kefB Glutathione-regulated potassium-efflux system protein KefB, Pseudomonas aeruginosa

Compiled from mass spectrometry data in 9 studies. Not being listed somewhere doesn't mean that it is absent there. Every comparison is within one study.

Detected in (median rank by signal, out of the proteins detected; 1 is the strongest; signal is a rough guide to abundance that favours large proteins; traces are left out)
  cultured cells (Pseudomonas aeruginosa with Pseudomonas phage WCHPA-P1): rank 1000 of 3400 (1 study)
  cultured cells (Pseudomonas aeruginosa with Pseudomonas phage phiKZ): rank 1400 of 3000 (2 studies, 1100 to 1600)
  cultured cells: rank 2000 of 3600 (6 studies, 1100 to 2800)

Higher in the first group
  carbenicillin (4 h) vs untreated 4 h control, in Pseudomonas aeruginosa clinical isolate LESB58 grown in cation-adjusted Mueller-Hinton broth: 8.8-fold (n=4)
  piperacillin (4 h) vs untreated 4 h control, in Pseudomonas aeruginosa clinical isolate LESB58 grown in cation-adjusted Mueller-Hinton broth: 1.5-fold (n=4)

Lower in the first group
  oxaborole-resistant mutant 5 vs wild type, in Pseudomonas aeruginosa cultured in LB medium to early stationary phase: 1.9-fold (n=4)
  oxaborole-resistant mutant 7 vs wild type, in Pseudomonas aeruginosa cultured in LB medium to early stationary phase: 1.6-fold (n=4)
  oxaborole-resistant mutant 11 vs wild type, in Pseudomonas aeruginosa cultured in LB medium to early stationary phase: 1.9-fold (n=4)